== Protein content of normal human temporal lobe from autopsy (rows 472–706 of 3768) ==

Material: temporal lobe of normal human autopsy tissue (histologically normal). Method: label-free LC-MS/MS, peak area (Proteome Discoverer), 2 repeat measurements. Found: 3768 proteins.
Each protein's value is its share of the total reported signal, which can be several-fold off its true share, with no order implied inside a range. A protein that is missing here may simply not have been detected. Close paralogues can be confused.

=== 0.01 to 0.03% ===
{"symbol": "A2M", "name": "Alpha-2-macroglobulin"}
{"symbol": "AARS1", "name": "Alanine--tRNA ligase, cytoplasmic"}
{"symbol": "ACOT13", "name": "Acyl-coenzyme A thioesterase 13"}
{"symbol": "ACP1", "name": "Low molecular weight phosphotyrosine protein phosphatase"}
{"symbol": "ACTN2", "name": "Alpha-actinin-2"}
{"symbol": "ACTN3", "name": "Alpha-actinin-3"}
{"symbol": "ACTR1B", "name": "Beta-centractin"}
{"symbol": "ACTR2", "name": "Actin-related protein 2"}
{"symbol": "ADD3", "name": "Gamma-adducin"}
{"symbol": "ADH5", "name": "Alcohol dehydrogenase class-3"}
{"symbol": "AKR1B1", "name": "Aldo-keto reductase family 1 member B1"}
{"symbol": "AKR7A2", "name": "Aflatoxin B1 aldehyde reductase member 2"}
{"symbol": "ALDH1A2", "name": "Retinal dehydrogenase 2"}
{"symbol": "ALDH1L1", "name": "Cytosolic 10-formyltetrahydrofolate dehydrogenase"}
{"symbol": "ALDH4A1", "name": "Delta-1-pyrroline-5-carboxylate dehydrogenase, mitochondrial"}
{"symbol": "ALDH9A1", "name": "4-trimethylaminobutyraldehyde dehydrogenase"}
{"symbol": "APMAP", "name": "Adipocyte plasma membrane-associated protein"}
{"symbol": "AQP4", "name": "Aquaporin-4"}
{"symbol": "ARHGAP1", "name": "Rho GTPase-activating protein 1"}
{"symbol": "ARL6IP1", "name": "ADP-ribosylation factor-like protein 6-interacting protein 1"}
{"symbol": "ARL6IP5", "name": "PRA1 family protein 3"}
{"symbol": "ARL8A", "name": "ADP-ribosylation factor-like protein 8A"}
{"symbol": "ARL8B", "name": "ADP-ribosylation factor-like protein 8B"}
{"symbol": "ARPC1A", "name": "Actin-related protein 2/3 complex subunit 1A"}
{"symbol": "ARPC4", "name": "Actin-related protein 2/3 complex subunit 4"}
{"symbol": "ATP2A1", "name": "Sarcoplasmic/endoplasmic reticulum calcium ATPase 1"}
{"symbol": "ATP5F1D", "name": "ATP synthase F(1) complex subunit delta, mitochondrial"}
{"symbol": "ATP6V0D2", "name": "V-type proton ATPase subunit d 2"}
{"symbol": "ATP6V1C1", "name": "V-type proton ATPase subunit C 1"}
{"symbol": "ATP6V1D", "name": "V-type proton ATPase subunit D"}
{"symbol": "ATP6V1F", "name": "V-type proton ATPase subunit F"}
{"symbol": "ATP8A1", "name": "Phospholipid-transporting ATPase IA"}
{"symbol": "CA1", "name": "Carbonic anhydrase 1"}
{"symbol": "CADM2", "name": "Cell adhesion molecule 2"}
{"symbol": "CADPS", "name": "Calcium-dependent secretion activator 1"}
{"symbol": "CAPZA2", "name": "F-actin-capping protein subunit alpha-2"}
{"symbol": "CAPZB", "name": "F-actin-capping protein subunit beta"}
{"symbol": "CCT3", "name": "T-complex protein 1 subunit gamma"}
{"symbol": "CCT7", "name": "T-complex protein 1 subunit eta"}
{"symbol": "CEMIP2", "name": "Cell surface hyaluronidase CEMIP2"}
{"symbol": "CEND1", "name": "Cell cycle exit and neuronal differentiation protein 1"}
{"symbol": "CLDN11", "name": "Claudin-11"}
{"symbol": "CNTNAP1", "name": "Contactin-associated protein 1"}
{"symbol": "CORO1A", "name": "Coronin-1A"}
{"symbol": "COX6A1", "name": "Cytochrome c oxidase subunit 6A1, mitochondrial"}
{"symbol": "CPNE6", "name": "Copine-6"}
{"symbol": "CRYZ", "name": "Quinone oxidoreductase"}
{"symbol": "CSTB", "name": "Cystatin-B"}
{"symbol": "CTNNB1", "name": "Catenin beta-1"}
{"symbol": "CYB5R3", "name": "NADH-cytochrome b5 reductase 3"}
{"symbol": "CYC1", "name": "Cytochrome c1, heme protein, mitochondrial"}
{"symbol": "CYCS", "name": "Cytochrome c"}
{"symbol": "CYFIP1", "name": "Cytoplasmic FMR1-interacting protein 1"}
{"symbol": "CYFIP2", "name": "Cytoplasmic FMR1-interacting protein 2"}
{"symbol": "DCLK1", "name": "Serine/threonine-protein kinase DCLK1"}
{"symbol": "DCTN2", "name": "Dynactin subunit 2"}
{"symbol": "DDT", "name": "D-dopachrome decarboxylase"}
{"symbol": "DKK3", "name": "Dickkopf-related protein 3"}
{"symbol": "DLG4", "name": "Disks large homolog 4"}
{"symbol": "DNAJC5", "name": "DnaJ homolog subfamily C member 5"}
{"symbol": "DNAJC6", "name": "Auxilin"}
{"symbol": "DPYSL5", "name": "Dihydropyrimidinase-related protein 5"}
{"symbol": "EEF2", "name": "Elongation factor 2"}
{"symbol": "EHD3", "name": "EH domain-containing protein 3"}
{"symbol": "EIF4A1", "name": "Eukaryotic initiation factor 4A-I"}
{"symbol": "EIF4H", "name": "Eukaryotic translation initiation factor 4H"}
{"symbol": "EPB41", "name": "Protein 4.1"}
{"symbol": "EPPK1", "name": "Epiplakin"}
{"symbol": "ETFA", "name": "Electron transfer flavoprotein subunit alpha, mitochondrial"}
{"symbol": "EZR", "name": "Ezrin"}
{"symbol": "FARSB", "name": "Phenylalanine--tRNA ligase beta subunit"}
{"symbol": "FASN", "name": "Fatty acid synthase"}
{"symbol": "FGB", "name": "Fibrinogen beta chain"}
{"symbol": "FGG", "name": "Fibrinogen gamma chain"}
{"symbol": "FH", "name": "Fumarate hydratase, mitochondrial"}
{"symbol": "FHL1", "name": "Four and a half LIM domains protein 1"}
{"symbol": "FLOT1", "name": "Flotillin-1"}
{"symbol": "FLOT2", "name": "Flotillin-2"}
{"symbol": "FXYD6", "name": "FXYD domain-containing ion transport regulator 6"}
{"symbol": "GAPDHS", "name": "Glyceraldehyde-3-phosphate dehydrogenase, testis-specific"}
{"symbol": "GATD3B", "name": "Glutamine amidotransferase-like class 1 domain-containing protein 3B, mitochondrial"}
{"symbol": "GLO1", "name": "Lactoylglutathione lyase"}
{"symbol": "GLOD4", "name": "Glyoxalase domain-containing protein 4"}
{"symbol": "GNAQ", "name": "Guanine nucleotide-binding protein G(q) subunit alpha"}
{"symbol": "GNAZ", "name": "Guanine nucleotide-binding protein G(z) subunit alpha"}
{"symbol": "GNG3", "name": "Guanine nucleotide-binding protein G(I)/G(S)/G(O) subunit gamma-3"}
{"symbol": "GOLGA8F", "name": "Putative golgin subfamily A member 8F/8G"}
{"symbol": "GPD2", "name": "Glycerol-3-phosphate dehydrogenase, mitochondrial"}
{"symbol": "GPX4", "name": "Phospholipid hydroperoxide glutathione peroxidase GPX4"}
{"symbol": "GRHPR", "name": "Glyoxylate reductase/hydroxypyruvate reductase"}
{"symbol": "GSTM5", "name": "Glutathione S-transferase Mu 5"}
{"symbol": "H1-3", "name": "Histone H1.3"}
{"symbol": "H1-4", "name": "Histone H1.4"}
{"symbol": "H3-3A", "name": "Histone H3.3"}
{"symbol": "HADHA", "name": "Trifunctional enzyme subunit alpha, mitochondrial"}
{"symbol": "HEPACAM", "name": "Hepatic and glial cell adhesion molecule"}
{"symbol": "HK2", "name": "Hexokinase-2"}
{"symbol": "HNRNPA2B1", "name": "Heterogeneous nuclear ribonucleoproteins A2/B1"}
{"symbol": "HNRNPC", "name": "Heterogeneous nuclear ribonucleoproteins C1/C2"}
{"symbol": "HNRNPH1", "name": "Heterogeneous nuclear ribonucleoprotein H"}
{"symbol": "HNRNPH2", "name": "Heterogeneous nuclear ribonucleoprotein H2"}
{"symbol": "HNRNPM", "name": "Heterogeneous nuclear ribonucleoprotein M"}
{"symbol": "HP", "name": "Haptoglobin"}
{"symbol": "HPR", "name": "Haptoglobin-related protein"}
{"symbol": "HRAS", "name": "GTPase HRas"}
{"symbol": "HSPA12B", "name": "Heat shock 70 kDa protein 12B"}
{"symbol": "IDH3B", "name": "Isocitrate dehydrogenase [NAD] subunit beta, mitochondrial"}
{"symbol": "IGHG1", "name": "Immunoglobulin heavy constant gamma 1"}
{"symbol": "IMPA1", "name": "Inositol monophosphatase 1"}
{"symbol": "KBTBD11", "name": "Kelch repeat and BTB domain-containing protein 11"}
{"symbol": "KPNB1", "name": "Importin subunit beta-1"}
{"symbol": "KRAS", "name": "GTPase KRas"}
{"symbol": "KRT4", "name": "Keratin, type II cytoskeletal 4"}
{"symbol": "KRT80", "name": "Keratin, type II cytoskeletal 80"}
{"symbol": "LDHAL6B", "name": "L-lactate dehydrogenase A-like 6B"}
{"symbol": "LETM1", "name": "Mitochondrial proton/calcium exchanger protein"}
{"symbol": "LSAMP", "name": "Limbic system-associated membrane protein"}
{"symbol": "LY6H", "name": "Lymphocyte antigen 6H"}
{"symbol": "MAOB", "name": "Amine oxidase [flavin-containing] B"}
{"symbol": "MAPRE2", "name": "Microtubule-associated protein RP/EB family member 2"}
{"symbol": "MARCKS", "name": "Myristoylated alanine-rich C-kinase substrate"}
{"symbol": "ME3", "name": "NADP-dependent malic enzyme, mitochondrial"}
{"symbol": "MSN", "name": "Moesin"}
{"symbol": "MTCH2", "name": "Mitochondrial carrier homolog 2"}
{"symbol": "MYL6", "name": "Myosin light polypeptide 6"}
{"symbol": "MYO5A", "name": "Unconventional myosin-Va"}
{"symbol": "NAPG", "name": "Gamma-soluble NSF attachment protein"}
{"symbol": "NCALD", "name": "Neurocalcin-delta"}
{"symbol": "NCAM2", "name": "Neural cell adhesion molecule 2"}
{"symbol": "NCAN", "name": "Neurocan core protein"}
{"symbol": "NDUFA10", "name": "NADH dehydrogenase [ubiquinone] 1 alpha subcomplex subunit 10, mitochondrial"}
{"symbol": "NDUFA12", "name": "NADH dehydrogenase [ubiquinone] 1 alpha subcomplex subunit 12"}
{"symbol": "NDUFA13", "name": "NADH dehydrogenase [ubiquinone] 1 alpha subcomplex subunit 13"}
{"symbol": "NDUFA2", "name": "NADH dehydrogenase [ubiquinone] 1 alpha subcomplex subunit 2"}
{"symbol": "NDUFA8", "name": "NADH dehydrogenase [ubiquinone] 1 alpha subcomplex subunit 8"}
{"symbol": "NDUFA9", "name": "NADH dehydrogenase [ubiquinone] 1 alpha subcomplex subunit 9, mitochondrial"}
{"symbol": "NDUFB10", "name": "NADH dehydrogenase [ubiquinone] 1 beta subcomplex subunit 10"}
{"symbol": "NDUFS2", "name": "NADH dehydrogenase [ubiquinone] iron-sulfur protein 2, mitochondrial"}
{"symbol": "NDUFS8", "name": "NADH dehydrogenase [ubiquinone] iron-sulfur protein 8, mitochondrial"}
{"symbol": "NDUFV1", "name": "NADH dehydrogenase [ubiquinone] flavoprotein 1, mitochondrial"}
{"symbol": "NEDD8", "name": "Ubiquitin-like protein NEDD8"}
{"symbol": "NIPSNAP1", "name": "Protein NipSnap homolog 1"}
{"symbol": "NIPSNAP2", "name": "Protein NipSnap homolog 2"}
{"symbol": "NME2P1", "name": "Putative nucleoside diphosphate kinase"}
{"symbol": "NNT", "name": "NAD(P) transhydrogenase, mitochondrial"}
{"symbol": "NPTX1", "name": "Neuronal pentraxin-1"}
{"symbol": "NRAS", "name": "GTPase NRas"}
{"symbol": "NRGN", "name": "Neurogranin"}
{"symbol": "OLA1", "name": "Obg-like ATPase 1"}
{"symbol": "OPA1", "name": "Dynamin-like GTPase OPA1, mitochondrial"}
{"symbol": "OPCML", "name": "Opioid-binding protein/cell adhesion molecule"}
{"symbol": "PADI2", "name": "Protein-arginine deiminase type-2"}
{"symbol": "PAK2", "name": "Serine/threonine-protein kinase PAK 2"}
{"symbol": "PAK3", "name": "Serine/threonine-protein kinase PAK 3"}
{"symbol": "PDHA1", "name": "Pyruvate dehydrogenase E1 component subunit alpha, somatic form, mitochondrial"}
{"symbol": "PDIA3", "name": "Protein disulfide-isomerase A3"}
{"symbol": "PDXP", "name": "Chronophin"}
{"symbol": "PFKM", "name": "ATP-dependent 6-phosphofructokinase, muscle type"}
{"symbol": "PGD", "name": "6-phosphogluconate dehydrogenase, decarboxylating"}
{"symbol": "PGM1", "name": "Phosphoglucomutase-1"}
{"symbol": "PIN1", "name": "Peptidyl-prolyl cis-trans isomerase NIMA-interacting 1"}
{"symbol": "PIP4K2A", "name": "Phosphatidylinositol 5-phosphate 4-kinase type-2 alpha"}
{"symbol": "PPIB", "name": "Peptidyl-prolyl cis-trans isomerase B"}
{"symbol": "PPP1CA", "name": "Serine/threonine-protein phosphatase PP1-alpha catalytic subunit"}
{"symbol": "PPP1CB", "name": "Serine/threonine-protein phosphatase PP1-beta catalytic subunit"}
{"symbol": "PPP1CC", "name": "Serine/threonine-protein phosphatase PP1-gamma catalytic subunit"}
{"symbol": "PPT1", "name": "Palmitoyl-protein thioesterase 1"}
{"symbol": "PRKACA", "name": "cAMP-dependent protein kinase catalytic subunit alpha"}
{"symbol": "PRKACB", "name": "cAMP-dependent protein kinase catalytic subunit beta"}
{"symbol": "PRKAR2A", "name": "cAMP-dependent protein kinase type II-alpha regulatory subunit"}
{"symbol": "PRKAR2B", "name": "cAMP-dependent protein kinase type II-beta regulatory subunit"}
{"symbol": "PRPH", "name": "Peripherin"}
{"symbol": "PSD3", "name": "PH and SEC7 domain-containing protein 3"}
{"symbol": "PTPA", "name": "Serine/threonine-protein phosphatase 2A activator"}
{"symbol": "RAB11B", "name": "Ras-related protein Rab-11B"}
{"symbol": "RAB13", "name": "Ras-related protein Rab-13"}
{"symbol": "RAB18", "name": "Ras-related protein Rab-18"}
{"symbol": "RAB5B", "name": "Ras-related protein Rab-5B"}
{"symbol": "RAB5C", "name": "Ras-related protein Rab-5C"}
{"symbol": "RABEP1", "name": "Rab GTPase-binding effector protein 1"}
{"symbol": "RAP1A", "name": "Ras-related protein Rap-1A"}
{"symbol": "RAP1B", "name": "Ras-related protein Rap-1b"}
{"symbol": "RAP2B", "name": "Ras-related protein Rap-2b"}
{"symbol": "RDX", "name": "Radixin"}
{"symbol": "RHOG", "name": "Rho-related GTP-binding protein RhoG"}
{"symbol": "RNH1", "name": "Ribonuclease inhibitor"}
{"symbol": "RPL23", "name": "Large ribosomal subunit protein uL14"}
{"symbol": "RPLP1", "name": "Large ribosomal subunit protein P1"}
{"symbol": "RPS27A", "name": "Ubiquitin-ribosomal protein eS31 fusion protein"}
{"symbol": "RPS5", "name": "Small ribosomal subunit protein uS7"}
{"symbol": "RPSA", "name": "Small ribosomal subunit protein uS2"}
{"symbol": "RUFY3", "name": "Protein RUFY3"}
{"symbol": "SARS1", "name": "Serine--tRNA ligase, cytoplasmic"}
{"symbol": "SELENBP1", "name": "Methanethiol oxidase"}
{"symbol": "SFPQ", "name": "Splicing factor, proline- and glutamine-rich"}
{"symbol": "SFXN1", "name": "Sideroflexin-1"}
{"symbol": "SH3GL1", "name": "Endophilin-A2"}
{"symbol": "SH3GL3", "name": "Endophilin-A3"}
{"symbol": "SLC12A5", "name": "Solute carrier family 12 member 5"}
{"symbol": "SLC25A12", "name": "Electrogenic aspartate/glutamate antiporter SLC25A12, mitochondrial"}
{"symbol": "SLC25A13", "name": "Electrogenic aspartate/glutamate antiporter SLC25A13, mitochondrial"}
{"symbol": "SLC30A3", "name": "Probable proton-coupled zinc antiporter SLC30A3"}
{"symbol": "SPTB", "name": "Spectrin beta chain, erythrocytic"}
{"symbol": "SPTBN2", "name": "Spectrin beta chain, non-erythrocytic 2"}
{"symbol": "STIP1", "name": "Stress-induced-phosphoprotein 1"}
{"symbol": "STMN2", "name": "Stathmin-2"}
{"symbol": "STX7", "name": "Syntaxin-7"}
{"symbol": "SV2A", "name": "Synaptic vesicle glycoprotein 2A"}
{"symbol": "SV2B", "name": "Synaptic vesicle glycoprotein 2B"}
{"symbol": "SYNJ1", "name": "Synaptojanin-1"}
{"symbol": "SYNPO", "name": "Synaptopodin"}
{"symbol": "SYNPR", "name": "Synaptoporin"}
{"symbol": "SYT2", "name": "Synaptotagmin-2"}
{"symbol": "TCP1", "name": "T-complex protein 1 subunit alpha"}
{"symbol": "TMOD2", "name": "Tropomodulin-2"}
{"symbol": "TOMM70", "name": "Mitochondrial import receptor subunit TOM70"}
{"symbol": "TPD52", "name": "Tumor protein D52"}
{"symbol": "TPP1", "name": "Tripeptidyl-peptidase 1"}
{"symbol": "TPPP3", "name": "Tubulin polymerization-promoting protein family member 3"}
{"symbol": "TRIM2", "name": "Tripartite motif-containing protein 2"}
{"symbol": "TXN", "name": "Thioredoxin"}
{"symbol": "UBE2D2", "name": "Ubiquitin-conjugating enzyme E2 D2"}
{"symbol": "UBE2D3", "name": "Ubiquitin-conjugating enzyme E2 D3"}
{"symbol": "UBE2L3", "name": "Ubiquitin-conjugating enzyme E2 L3"}
{"symbol": "UBE2L5", "name": "Ubiquitin-conjugating enzyme E2 L5"}
{"symbol": "UBE2M", "name": "NEDD8-conjugating enzyme Ubc12"}
{"symbol": "UBE2N", "name": "Ubiquitin-conjugating enzyme E2 N"}
{"symbol": "UBE2V1", "name": "Ubiquitin-conjugating enzyme E2 variant 1"}
{"symbol": "UBE2V2", "name": "Ubiquitin-conjugating enzyme E2 variant 2"}
{"symbol": "UGP2", "name": "UTP--glucose-1-phosphate uridylyltransferase"}
{"symbol": "UQCRFS1P1", "name": "Putative cytochrome b-c1 complex subunit Rieske-like protein 1"}
{"symbol": "UQCRQ", "name": "Cytochrome b-c1 complex subunit 8"}
{"symbol": "USP5", "name": "Ubiquitin carboxyl-terminal hydrolase 5"}
{"symbol": "VAPB", "name": "Vesicle-associated membrane protein-associated protein B/C"}
{"symbol": "VPS35", "name": "Vacuolar protein sorting-associated protein 35"}